## Danio rerio Ras-related protein Rab-18-B (rab18b)

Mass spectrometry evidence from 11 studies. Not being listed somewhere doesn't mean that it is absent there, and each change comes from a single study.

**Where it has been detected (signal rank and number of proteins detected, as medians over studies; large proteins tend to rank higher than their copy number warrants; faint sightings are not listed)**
- PAC2 cells — #760 of 6400 (1 study)
- retina — #510 of 1300 (1 study)
- brain — #560 of 800 (1 study)
- liver — #1600 of 5200 (1 study)
- larva — #1800 of 6000 (1 study)
- larval trunk — #1900 of 5700 (1 study)
- ventricle — #1800 of 5000 (1 study)
- atrium — #1900 of 5300 (1 study)
- endothelial cells — #1300 of 2000 (1 study)
- eye — #1600 of 2700 (1 study)
- embryo — #2800 of 5700 (2 studies, 2100 to 3600)